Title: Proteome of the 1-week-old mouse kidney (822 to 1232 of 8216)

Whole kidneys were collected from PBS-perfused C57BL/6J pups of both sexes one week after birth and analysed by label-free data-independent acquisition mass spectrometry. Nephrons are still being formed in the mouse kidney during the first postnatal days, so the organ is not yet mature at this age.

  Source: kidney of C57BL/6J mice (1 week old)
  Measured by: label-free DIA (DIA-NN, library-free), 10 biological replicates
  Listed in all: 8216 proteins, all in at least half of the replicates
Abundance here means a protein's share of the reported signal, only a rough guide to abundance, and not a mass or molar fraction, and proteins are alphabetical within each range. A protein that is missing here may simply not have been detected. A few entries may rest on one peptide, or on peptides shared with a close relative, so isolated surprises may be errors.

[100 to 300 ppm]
Aars1 (Alanine--tRNA ligase, cytoplasmic) [Q8BGQ7]; Abat (4-aminobutyrate aminotransferase, mitochondrial) [P61922]; Abcb6 (ATP-binding cassette sub-family B member 6) [Q9DC29]; Abcd3 (ATP-binding cassette sub-family D member 3) [P55096]; Abcg2 (Broad substrate specificity ATP-binding cassette transporter ABCG2) [Q7TMS5]; Acad9 (Complex I assembly factor ACAD9, mitochondrial) [Q8JZN5]; Acadsb (Short/branched chain specific acyl-CoA dehydrogenase, mitochondrial) [Q9DBL1]; Acin1 (Apoptotic chromatin condensation inducer in the nucleus) [Q9JIX8]; Acly (ATP-citrate synthase) [Q91V92]; Acot1 (Acyl-coenzyme A thioesterase 1) [O55137]; Acox1 (Peroxisomal acyl-coenzyme A oxidase 1) [Q9R0H0]; Acp1 (Low molecular weight phosphotyrosine protein phosphatase) [Q9D358]; Acsbg1 (Long-chain-fatty-acid--CoA ligase ACSBG1) [Q99PU5]; Acsm2 (Acyl-coenzyme A synthetase ACSM2, mitochondrial) [Q8K0L3]; Actbl2 (Beta-actin-like protein 2) [Q8BFZ3]; Acy1 (Aminoacylase-1) [Q99JW2]; Acy3 (N-acyl-aromatic-L-amino acid amidohydrolase (carboxylate-forming)) [Q91XE4]; Add1 (Alpha-adducin) [Q9QYC0]; Adprh (ADP-ribosylhydrolase ARH1) [P54923]; Ahcyl1 (S-adenosylhomocysteine hydrolase-like protein 1) [Q80SW1]; Alad (Delta-aminolevulinic acid dehydratase) [P10518]; Alcam (CD166 antigen) [Q61490]; Ambp (Protein AMBP) [Q07456]; Amt (Aminomethyltransferase, mitochondrial) [Q8CFA2]; Anp32e (Acidic leucine-rich nuclear phosphoprotein 32 family member E) [P97822]; Anxa7 (Annexin A7) [Q07076].
Ap1b1 (AP-1 complex subunit beta-1) [O35643]; Ap1g1 (AP-1 complex subunit gamma-1) [P22892]; Ap2a2 (AP-2 complex subunit alpha-2) [P17427]; Apeh (Acylamino-acid-releasing enzyme) [Q8R146]; Apex1 (DNA repair nuclease/redox regulator APEX1) [P28352]; Api5 (Apoptosis inhibitor 5) [O35841]; Apoe (Apolipoprotein E) [P08226]; Arcn1 (Coatomer subunit delta) [Q5XJY5]; Arl8b (ADP-ribosylation factor-like protein 8B) [Q9CQW2]; Arpc1a (Actin-related protein 2/3 complex subunit 1A) [Q9R0Q6]; Arpc1b (Actin-related protein 2/3 complex subunit 1B) [Q9WV32]; As3mt (Arsenite methyltransferase) [Q91WU5]; Atic (Bifunctional purine biosynthesis protein ATIC) [Q9CWJ9]; Atp12a (Potassium-transporting ATPase alpha chain 2) [Q9Z1W8]; Atp4a (Potassium-transporting ATPase alpha chain 1) [Q64436]; Atp5mj (ATP synthase F(0) complex subunit j, mitochondrial) [P56379]; Atp6v1d (V-type proton ATPase subunit D) [P57746]; Atp6v1f (V-type proton ATPase subunit F) [Q9D1K2]; Atp6v1g1 (V-type proton ATPase subunit G 1) [Q9CR51]; Atp6v1h (V-type proton ATPase subunit H) [Q8BVE3]; Atrip (ATR-interacting protein) [Q8BMG1]; Auh (Methylglutaconyl-CoA hydratase, mitochondrial) [Q9JLZ3]; Bcat2 (Branched-chain-amino-acid aminotransferase, mitochondrial) [O35855]; Bclaf1 (Bcl-2-associated transcription factor 1) [Q8K019]; Bdh1 (D-beta-hydroxybutyrate dehydrogenase, mitochondrial) [Q80XN0]; Bdh2 (Dehydrogenase/reductase SDR family member 6) [Q8JZV9].
Blvra (Biliverdin reductase A) [Q9CY64]; Blvrb (Flavin reductase (NADPH)) [Q923D2]; Bsg (Basigin) [P18572]; Btf3l4 (Transcription factor BTF3 homolog 4) [Q9CQH7]; Bub3 (Mitotic checkpoint protein BUB3) [Q9WVA3]; Bzw1 (eIF5-mimic protein 2) [Q9CQC6]; Cad (Multifunctional protein CAD) [B2RQC6]; Capn2 (Calpain-2 catalytic subunit) [O08529]; Capns1 (Calpain small subunit 1) [O88456]; Caprin1 (Caprin-1) [Q60865]; Capza1 (F-actin-capping protein subunit alpha-1) [P47753]; Casp3 (Caspase-3) [P70677]; Cbx1 (Chromobox protein homolog 1) [P83917]; Ccdc190 (Coiled-coil domain-containing protein 190) [Q3URK1]; Ccdc71 (Coiled-coil domain-containing protein 71) [Q8VEG0]; Cd63 (CD63 antigen) [P41731]; Cda (Cytidine deaminase) [P56389]; Cdc37 (Hsp90 co-chaperone Cdc37) [Q61081]; Celf1 (CUGBP Elav-like family member 1) [P28659]; Cfl2 (Cofilin-2) [P45591]; Chchd2 (Coiled-coil-helix-coiled-coil-helix domain-containing protein 2) [Q9D1L0]; Chchd3 (MICOS complex subunit Mic19) [Q9CRB9]; Chid1 (Chitinase domain-containing protein 1) [Q922Q9]; Chmp4b (Charged multivesicular body protein 4b) [Q9D8B3]; Cirbp (Cold-inducible RNA-binding protein) [P60824]; Cisd1 (CDGSH iron-sulfur domain-containing protein 1) [Q91WS0].
Ckb (Creatine kinase B-type) [Q04447]; Clic4 (Chloride intracellular channel protein 4) [Q9QYB1]; Clint1 (Clathrin interactor 1) [Q99KN9]; Cmbl (Carboxymethylenebutenolidase homolog) [Q8R1G2]; Cnpy2 (Protein canopy homolog 2) [Q9QXT0]; Col15a1 (Collagen alpha-1(XV) chain) [O35206]; Col1a2 (Collagen alpha-2(I) chain) [Q01149]; Col6a1 (Collagen alpha-1(VI) chain) [Q04857]; Col6a2 (Collagen alpha-2(VI) chain) [Q02788]; Col6a3 (Collagen, type VI, alpha 3) [E9PWQ3]; Comt (Catechol O-methyltransferase) [O88587]; Copb1 (Coatomer subunit beta) [Q9JIF7]; Cope (Coatomer subunit epsilon) [O89079]; Copg1 (Coatomer subunit gamma-1) [Q9QZE5]; Coro1c (Coronin-1C) [Q9WUM4]; Cpne3 (Copine-3) [Q8BT60]; Cpox (Oxygen-dependent coproporphyrinogen-III oxidase, mitochondrial) [P36552]; Crebzf (CREB/ATF bZIP transcription factor) [Q91ZR3]; Crip2 (Cysteine-rich protein 2) [Q9DCT8]; Csad (Cysteine sulfinic acid decarboxylase) [Q9DBE0]; Ctnnd1 (Catenin delta-1) [P30999]; Cyb5r3 (NADH-cytochrome b5 reductase 3) [Q9DCN2]; Cyfip1 (Cytoplasmic FMR1-interacting protein 1) [Q7TMB8]; Dad1 (Dolichyl-diphosphooligosaccharide--protein glycosyltransferase subunit DAD1) [P61804]; Dazap1 (DAZ-associated protein 1) [Q9JII5]; Dbt (Lipoamide acyltransferase component of branched-chain alpha-keto acid dehydrogenase complex, mitochondrial) [P53395].
Dctn2 (Dynactin subunit 2) [Q99KJ8]; Ddb1 (DNA damage-binding protein 1) [Q3U1J4]; Ddx6 (Probable ATP-dependent RNA helicase DDX6) [P54823]; Dek (Protein DEK) [Q7TNV0]; Dhfr (Dihydrofolate reductase) [P00375]; Dhrs1 (Dehydrogenase/reductase SDR family member 1) [Q99L04]; Dhx15 (ATP-dependent RNA helicase DHX15) [O35286]; Dnaja2 (DnaJ homolog subfamily A member 2) [Q9QYJ0]; Dnhd1 (Dynein heavy chain domain-containing protein 1) [D3Z2X2]; Dnm1l (Dynamin-1-like protein) [Q8K1M6]; Dnm2 (Dynamin-2) [P39054]; Dnm3 (Dynamin-3) [Q8BZ98]; Dnpep (Aspartyl aminopeptidase) [Q9Z2W0]; Dpep1 (Dipeptidase 1) [P31428]; Dync1i2 (Cytoplasmic dynein 1 intermediate chain 2) [O88487]; Ehd4 (EH domain-containing protein 4) [Q9EQP2]; Eif2s1 (Eukaryotic translation initiation factor 2 subunit 1) [Q6ZWX6]; Eif2s2 (Eukaryotic translation initiation factor 2 subunit 2) [Q99L45]; Eif3b (Eukaryotic translation initiation factor 3 subunit B) [Q8JZQ9]; Eif3c (Eukaryotic translation initiation factor 3 subunit C) [Q8R1B4]; Eif3e (Eukaryotic translation initiation factor 3 subunit E) [P60229]; Eif3f (Eukaryotic translation initiation factor 3 subunit F) [Q9DCH4]; Eif3k (Eukaryotic translation initiation factor 3 subunit K) [Q9DBZ5]; Eif3l (Eukaryotic translation initiation factor 3 subunit L) [Q8QZY1]; Eif4b (Eukaryotic translation initiation factor 4B) [Q8BGD9]; Eif4e (Eukaryotic translation initiation factor 4E) [P63073].
Eif4g1 (Eukaryotic translation initiation factor 4 gamma 1) [Q6NZJ6]; Eif6 (Eukaryotic translation initiation factor 6) [O55135]; Elob (Elongin-B) [P62869]; Epb41l2 (Band 4.1-like protein 2) [O70318]; Ephb6 (Ephrin type-B receptor 6) [O08644]; Eprs1 (Bifunctional glutamate/proline--tRNA ligase) [Q8CGC7]; Eps8l2 (Epidermal growth factor receptor kinase substrate 8-like protein 2) [Q99K30]; Erp44 (Endoplasmic reticulum resident protein 44) [Q9D1Q6]; Etf1 (Eukaryotic peptide chain release factor subunit 1) [Q8BWY3]; Fbln5 (Fibulin-5) [Q9WVH9]; Fbn1 (Fibrillin-1) [Q61554]; Fermt2 (Fermitin family homolog 2) [Q8CIB5]; Fhl2 (Four and a half LIM domains protein 2) [O70433]; Fkbp10 (Peptidyl-prolyl cis-trans isomerase FKBP10) [Q61576]; Fkbp4 (Peptidyl-prolyl cis-trans isomerase FKBP4) [P30416]; Fmo1 (Flavin-containing monooxygenase 1) [P50285]; Folr1 (Folate receptor alpha) [P35846]; Ftl1 (Ferritin light chain 1) [P29391]; Fubp3 (Far upstream element (FUSE)-binding protein 3) [Q3TIX6]; Galk1 (Galactokinase) [Q9R0N0]; Galm (Galactose mutarotase) [Q8K157]; Gart (Trifunctional purine biosynthetic protein adenosine-3) [Q64737]; Gclm (Glutamate--cysteine ligase regulatory subunit) [O09172]; Gcn1 (Stalled ribosome sensor GCN1) [E9PVA8]; Gdi1 (Rab GDP dissociation inhibitor alpha) [P50396]; Get3 (ATPase GET3) [O54984].
Gimap4 (GTPase IMAP family member 4) [Q99JY3]; Gk (Glycerol kinase) [Q64516]; Glb1 (Beta-galactosidase) [P23780]; Glg1 (Golgi apparatus protein 1) [Q61543]; Glod4 (Glyoxalase domain-containing protein 4) [Q9CPV4]; Glrx3 (Glutaredoxin-3) [Q9CQM9]; Gls (Glutaminase kidney isoform, mitochondrial) [D3Z7P3]; Glul (Glutamine synthetase) [P15105]; Glyctk (Glycerate kinase) [Q8QZY2]; Gm6569 (Predicted gene 6569) [D3YTM9]; Gmps (GMP synthase [glutamine-hydrolyzing]) [Q3THK7]; Gna11 (Guanine nucleotide-binding protein subunit alpha-11) [P21278]; Gnai3 (Guanine nucleotide-binding protein G(i) subunit alpha-3) [Q9DC51]; Gosr1 (Golgi SNAP receptor complex member 1) [O88630]; Grn (Progranulin) [P28798]; Grpel1 (GrpE protein homolog 1, mitochondrial) [Q99LP6]; Gstt3 (Glutathione S-transferase theta-3) [Q99L20]; Gstz1 (Maleylacetoacetate isomerase) [Q9WVL0]; H1-3 (Histone H1.3) [P43277]; H1f10 (H1 histone family, member X) [Q80ZM5]; H6pd (GDH/6PGL endoplasmic bifunctional protein) [Q8CFX1]; Haus4 (HAUS augmin-like complex subunit 4) [Q8BFT2]; Hexb (Beta-hexosaminidase subunit beta) [P20060]; Hmga1 (High mobility group protein HMG-I/HMG-Y) [P17095]; Hnrnpdl (Heterogeneous nuclear ribonucleoprotein D-like) [Q9Z130]; Hpx (Hemopexin) [Q91X72].
Hsd11b2 (11-beta-hydroxysteroid dehydrogenase type 2) [P51661]; Hsd3b4 (NADPH-dependent 3-keto-steroid reductase Hsd3b4) [Q61767]; Hsd3b5 (NADPH-dependent 3-keto-steroid reductase Hsd3b5) [Q61694]; Hyou1 (Hypoxia up-regulated protein 1) [Q9JKR6]; Ilf2 (Interleukin enhancer-binding factor 2) [Q9CXY6]; Ilf3 (Interleukin enhancer-binding factor 3) [Q9Z1X4]; Ilk (Scaffold protein ILK) [O55222]; Isoc1 (Isochorismatase domain-containing protein 1) [Q91V64]; Itga6 (Integrin alpha-6) [Q61739]; Kars1 (Lysine--tRNA ligase) [Q99MN1]; Kdm1a (Lysine-specific histone demethylase 1A) [Q6ZQ88]; Keg1 (Glycine N-acyltransferase-like protein Keg1) [Q9DCY0]; Kif13a (Kinesin-like protein KIF13A) [Q9EQW7]; Kng1 (Kininogen-1) [O08677]; Krtap13-1 (Keratin-associated protein 13-1) [Q8K198]; Lactb2 (Endoribonuclease LACTB2) [Q99KR3]; Lama1 (Laminin subunit alpha-1) [P19137]; Lamp1 (Lysosome-associated membrane glycoprotein 1) [P11438]; Lcp1 (Plastin-2) [Q61233]; Lima1 (LIM domain and actin-binding protein 1) [Q9ERG0]; Lims1 (LIM and senescent cell antigen-like-containing domain protein 1) [Q99JW4]; Lin7c (Protein lin-7 homolog C) [O88952]; Lmnb2 (Lamin-B2) [P21619]; Lonp1 (Lon protease homolog, mitochondrial) [Q8CGK3]; Lsm4 (U6 snRNA-associated Sm-like protein LSm4) [Q9QXA5]; Lta4h (Leukotriene A-4 hydrolase) [P24527].
Luc7l2 (Putative RNA-binding protein Luc7-like 2) [Q7TNC4]; Lum (Lumican) [P51885]; Lypla1 (Acyl-protein thioesterase 1) [P97823]; M6pr (Cation-dependent mannose-6-phosphate receptor) [P24668]; Macf1 (Microtubule-actin cross-linking factor 1, isoforms 1/2/3/4) [Q9QXZ0]; Macroh2a2 (Core histone macro-H2A.2) [Q8CCK0]; Magea6 (MAGE family member A6) [O89010]; Magoh/Magohb (Protein mago nashi homolog) [P61327]; Man2b1 (Lysosomal alpha-mannosidase) [O09159]; Map4 (Microtubule-associated protein 4) [P27546]; Mapk15 (Mitogen-activated protein kinase 15) [Q80Y86]; Mapre1 (Microtubule-associated protein RP/EB family member 1) [Q61166]; Mat2b (Methionine adenosyltransferase 2 subunit beta) [Q99LB6]; Mccc1 (Methylcrotonoyl-CoA carboxylase subunit alpha, mitochondrial) [Q99MR8]; Mccc2 (Methylcrotonoyl-CoA carboxylase beta chain, mitochondrial) [Q3ULD5]; Mcm2 (DNA replication licensing factor MCM2) [P97310]; Mep1b (Meprin A subunit beta) [Q61847]; Mettl7a1 (Methyltransferase-like 7A1) [Q8C6B0]; Mgst1 (Microsomal glutathione S-transferase 1) [Q91VS7]; Micos10 (MICOS complex subunit Mic10) [Q7TNS2]; Mlec (Malectin) [Q6ZQI3]; Mrpl11 (Large ribosomal subunit protein uL11m) [Q9CQF0]; Mrpl12 (Large ribosomal subunit protein bL12m) [Q9DB15]; Msra (Mitochondrial peptide methionine sulfoxide reductase) [Q9D6Y7]; Mt-Cyb (Cytochrome b) [P00158]; Mtap (S-methyl-5'-thioadenosine phosphorylase) [Q9CQ65].
Mtch2 (Mitochondrial carrier homolog 2) [Q791V5]; Mtco1 (Cytochrome c oxidase subunit 1) [P00397]; Mtnd1 (NADH-ubiquinone oxidoreductase chain 1) [P03888]; Mtpn (Myotrophin) [P62774]; Myadm (Myeloid-associated differentiation marker) [O35682]; Myg1 (MYG1 exonuclease) [Q9JK81]; Myo1c (Unconventional myosin-Ic) [Q9WTI7]; Mysm1 (Deubiquitinase MYSM1) [Q69Z66]; Nap1l1 (Nucleosome assembly protein 1-like 1) [P28656]; Nap1l4 (Nucleosome assembly protein 1-like 4) [Q78ZA7]; Nars1 (Asparagine--tRNA ligase, cytoplasmic) [Q8BP47]; Nasp (Nuclear autoantigenic sperm protein) [Q99MD9]; Ndufa11 (NADH dehydrogenase [ubiquinone] 1 alpha subcomplex subunit 11) [Q9D8B4]; Ndufa3 (NADH dehydrogenase [ubiquinone] 1 alpha subcomplex subunit 3) [Q9CQ91]; Ndufa5 (NADH dehydrogenase [ubiquinone] 1 alpha subcomplex subunit 5) [Q9CPP6]; Ndufa6 (NADH dehydrogenase [ubiquinone] 1 alpha subcomplex subunit 6) [Q9CQZ5]; Ndufab1 (Acyl carrier protein, mitochondrial) [Q9CR21]; Neb (Nebulin) [A0A571BF58]; Nedd4 (E3 ubiquitin-protein ligase NEDD4) [P46935]; Nptn (Neuroplastin) [P97300]; Nsfl1c (NSFL1 cofactor p47) [Q9CZ44]; Nucb1 (Nucleobindin-1) [Q02819]; Nudt21 (Cleavage and polyadenylation specificity factor subunit 5) [Q9CQF3]; Numa1 (Nuclear mitotic apparatus protein 1) [E9Q7G0]; Nup85 (Nuclear pore complex protein Nup85) [Q8R480]; Nutf2 (Nuclear transport factor 2) [P61971].
Oxsr1 (Serine/threonine-protein kinase OSR1) [Q6P9R2]; Pacsin2 (Protein kinase C and casein kinase substrate in neurons protein 2) [Q9WVE8]; Pafah1b1 (Platelet-activating factor acetylhydrolase IB subunit beta) [P63005]; Parva (Alpha-parvin) [Q9EPC1]; Pccb (Propionyl-CoA carboxylase beta chain, mitochondrial) [Q99MN9]; Pcyox1 (Prenylcysteine oxidase 1) [Q9CQF9]; Pdcd6 (Programmed cell death protein 6) [P12815]; Pdcd6ip (Programmed cell death 6-interacting protein) [Q9WU78]; Pdlim7 (PDZ and LIM domain protein 7) [Q3TJD7]; Pdxk (Pyridoxal kinase) [Q8K183]; Pecr (Peroxisomal trans-2-enoyl-CoA reductase) [Q99MZ7]; Pfdn2 (Prefoldin subunit 2) [O70591]; Pfkm (ATP-dependent 6-phosphofructokinase, muscle type) [P47857]; Pfkp (ATP-dependent 6-phosphofructokinase, platelet type) [Q9WUA3]; Pgm2 (Phosphopentomutase) [Q7TSV4]; Pgrmc2 (Membrane-associated progesterone receptor component 2) [Q80UU9]; Phpt1 (14 kDa phosphohistidine phosphatase) [Q9DAK9]; Picalm (Phosphatidylinositol-binding clathrin assembly protein) [Q7M6Y3]; Plin3 (Perilipin-3) [Q9DBG5]; Pls1 (Plastin-1) [Q3V0K9]; Podxl (Podocalyxin) [Q9R0M4]; Por (NADPH--cytochrome P450 reductase) [P37040]; Ppa1 (Inorganic pyrophosphatase) [Q9D819]; Ppp1r14c (Protein phosphatase 1 regulatory subunit 14C) [Q8R4S0]; Prep (Prolyl endopeptidase) [Q9QUR6]; Psmb3 (Proteasome subunit beta type-3) [Q9R1P1].
Psmb6 (Proteasome subunit beta type-6) [Q60692]; Psmb7 (Proteasome subunit beta type-7) [P70195]; Psmc2 (26S proteasome regulatory subunit 7) [P46471]; Psmc4 (26S proteasome regulatory subunit 6B) [P54775]; Psmc5 (26S proteasome regulatory subunit 8) [P62196]; Psmc6 (26S proteasome regulatory subunit 10B) [P62334]; Psmd1 (26S proteasome non-ATPase regulatory subunit 1) [Q3TXS7]; Psmd11 (26S proteasome non-ATPase regulatory subunit 11) [Q8BG32]; Psmd12 (26S proteasome non-ATPase regulatory subunit 12) [Q9D8W5]; Psmd13 (26S proteasome non-ATPase regulatory subunit 13) [Q9WVJ2]; Psmd14 (26S proteasome non-ATPase regulatory subunit 14) [O35593]; Psmd3 (26S proteasome non-ATPase regulatory subunit 3) [P14685]; Psmd6 (26S proteasome non-ATPase regulatory subunit 6) [Q99JI4]; Psmd7 (26S proteasome non-ATPase regulatory subunit 7) [P26516]; Psmd8 (26S proteasome non-ATPase regulatory subunit 8) [Q9CX56]; Psme2 (Proteasome activator complex subunit 2) [P97372]; Ptbp2 (Polypyrimidine tract-binding protein 2) [Q91Z31]; Ptbp3 (Polypyrimidine tract-binding protein 3) [Q8BHD7]; Ptk7 (Inactive tyrosine-protein kinase 7) [Q8BKG3]; Ptpa (Serine/threonine-protein phosphatase 2A activator) [P58389]; Pygb (Glycogen phosphorylase, brain form) [Q8CI94]; Rab18 (Ras-related protein Rab-18) [P35293]; Rab1b (Ras-related protein Rab-1B) [Q9D1G1]; Rab2a (Ras-related protein Rab-2A) [P53994]; Rab5c (Ras-related protein Rab-5C) [P35278]; Rab6a (Ras-related protein Rab-6A) [P35279].
Rad23b (UV excision repair protein RAD23 homolog B) [P54728]; Rars1 (Arginine--tRNA ligase, cytoplasmic) [Q9D0I9]; Rbm39 (RNA-binding protein 39) [Q8VH51]; Rbm8a (RNA-binding protein 8A) [Q9CWZ3]; Rbmxl1 (RNA binding motif protein, X-linked-like-1) [Q91VM5]; Rcc2 (Protein RCC2) [Q8BK67]; Rcn1 (Reticulocalbin-1) [Q05186]; Rcn3 (Reticulocalbin-3) [Q8BH97]; Rdh5 (Retinol dehydrogenase 5) [O55240]; Rer1 (Protein RER1) [Q9CQU3]; Rnaset2a/Rnaset2b (Ribonuclease T2-A) [C0HKG5]; Rnps1 (RNA-binding protein with serine-rich domain 1) [Q99M28]; Rplp1 (Large ribosomal subunit protein P1) [P47955]; Rps6ka3 (Ribosomal protein S6 kinase alpha-3) [P18654]; Rras2 (Ras-related protein R-Ras2) [P62071]; Rrbp1 (Ribosome-binding protein 1) [Q99PL5]; Rtn1 (Reticulon-1) [Q8K0T0]; Rtn4 (Reticulon-4) [Q99P72]; RTRAF (RNA transcription, translation and transport factor protein) [Q9CQE8]; Ruvbl2 (RuvB-like 2) [Q9WTM5]; Sae1 (SUMO-activating enzyme subunit 1) [Q9R1T2]; Safb (Scaffold attachment factor B1) [D3YXK2]; Sap18 (Histone deacetylase complex subunit SAP18) [O55128]; Sarnp (SAP domain-containing ribonucleoprotein) [Q9D1J3]; Sars1 (Serine--tRNA ligase, cytoplasmic) [P26638]; Scin (Scinderin) [Q60604].
Sec22b (Vesicle-trafficking protein SEC22b) [O08547]; Sec23a (Protein transport protein Sec23A) [Q01405]; Sec61a1 (Protein transport protein Sec61 subunit alpha isoform 1) [P61620]; Septin9 (Septin-9) [Q80UG5]; Serpina1b (Alpha-1-antitrypsin 1-2) [P22599]; Serpinb6 (Serpin B6) [Q60854]; Serpinb9 (Leukocyte elastase inhibitor) [O08797]; Serpinc1 (Antithrombin-III) [P32261]; Sf1 (Splicing factor 1) [Q64213]; Sf3a1 (Splicing factor 3A subunit 1) [Q8K4Z5]; Sf3b1 (Splicing factor 3B subunit 1) [Q99NB9]; Sf3b2 (Splicing factor 3B subunit 2) [Q3UJB0]; Sgta (Small glutamine-rich tetratricopeptide repeat-containing protein alpha) [Q8BJU0]; Sh3gl1 (Endophilin-A2) [Q62419]; Shmt1 (Serine hydroxymethyltransferase, cytosolic) [P50431]; Slc25a12 (Electrogenic aspartate/glutamate antiporter SLC25A12, mitochondrial) [Q8BH59]; Slc25a20 (Mitochondrial carnitine/acylcarnitine carrier protein) [Q9Z2Z6]; Slc4a4 (Electrogenic sodium bicarbonate cotransporter 1) [O88343]; Slc7a8 (Large neutral amino acids transporter small subunit 2) [Q9QXW9]; Slfn5 (Schlafen family member 5) [Q8CBA2]; Snrpa (U1 small nuclear ribonucleoprotein A) [Q62189]; Snrpa1 (U2 small nuclear ribonucleoprotein A') [P57784]; Snrpd1 (Small nuclear ribonucleoprotein Sm D1) [P62315]; Snrpf (Small nuclear ribonucleoprotein F) [P62307]; Snx1 (Sorting nexin-1) [Q9WV80]; Snx2 (Sorting nexin-2) [Q9CWK8].
Snx6 (Sorting nexin-6) [Q6P8X1]; Spcs2 (Signal peptidase complex subunit 2) [Q9CYN2]; Spmap2l (Sperm microtubule associated protein 2-like) [Q9DA15]; Srm (Spermidine synthase) [Q64674]; Srsf5 (Serine/arginine-rich splicing factor 5) [O35326]; Ssr4 (Translocon-associated protein subunit delta) [Q62186]; Stmn1 (Stathmin) [P54227]; Sumo1 (Small ubiquitin-related modifier 1) [P63166]; Tacc1 (Transforming acidic coiled-coil-containing protein 1) [Q6Y685]; Tecpr2 (Tectonin beta-propeller repeat-containing 2) [Q3UH45]; Tfg (TFG protein) [Q9Z1A1]; Thrap3 (Thyroid hormone receptor-associated protein 3) [Q569Z6]; Timm8a1 (Mitochondrial import inner membrane translocase subunit Tim8 A) [Q9WVA2]; Tm9sf3 (Transmembrane 9 superfamily member 3) [Q9ET30]; Tma7 (Translation machinery-associated protein 7) [Q8K003]; Tmed2 (Transmembrane emp24 domain-containing protein 2) [Q9R0Q3]; Tmed9 (Transmembrane emp24 domain-containing protein 9) [Q99KF1]; Tmem109 (Voltage-gated monoatomic cation channel TMEM109) [Q3UBX0]; Tmod3 (Tropomodulin-3) [Q9JHJ0]; Top1 (DNA topoisomerase 1) [Q04750]; Tpmt (Thiopurine S-methyltransferase) [O55060]; Trap1 (Heat shock protein 75 kDa, mitochondrial) [Q9CQN1]; Trim56 (E3 ubiquitin-protein ligase TRIM56) [Q80VI1]; Tsc22d1 (TSC22 domain family protein 1) [P62500]; Tubb2b (Tubulin beta-2B chain) [Q9CWF2]; U2af1 (Splicing factor U2AF 35 kDa subunit) [Q9D883].
U2surp (U2 snRNP-associated SURP motif-containing protein) [Q6NV83]; Uba2 (SUMO-activating enzyme subunit 2) [Q9Z1F9]; Ube2l3 (Ubiquitin-conjugating enzyme E2 L3) [P68037]; Ube2m (NEDD8-conjugating enzyme Ubc12) [P61082]; Ubr5 (E3 ubiquitin-protein ligase UBR5) [Q80TP3]; Uchl1 (Ubiquitin carboxyl-terminal hydrolase isozyme L1) [Q9R0P9]; Ugt1a2 (UDP-glucuronosyltransferase 1-2) [P70691]; Ugt1a6 (UDP-glucuronosyltransferase 1A6) [Q64435]; Umps (Uridine 5'-monophosphate synthase) [P13439]; Vapa (Vesicle-associated membrane protein-associated protein A) [Q9WV55]; Vars1 (Valine--tRNA ligase) [Q9Z1Q9]; Vasp (Vasodilator-stimulated phosphoprotein) [P70460]; Vps13b (Intermembrane lipid transfer protein VPS13B) [Q80TY5]; Vps26a (Vacuolar protein sorting-associated protein 26A) [P40336]; Vps29 (Vacuolar protein sorting-associated protein 29) [Q9QZ88]; Xpo1 (Exportin-1) [Q6P5F9]; Xylb (Xylulose kinase) [Q3TNA1]; Ybx1 (Y-box-binding protein 1) [P62960]; Ybx3 (Y-box-binding protein 3) [Q9JKB3]; Zdbf2 (DBF4-type zinc finger-containing protein 2 homolog) [Q5SS00]; Zfp872 (Zinc finger protein 872) [Q3UVL3].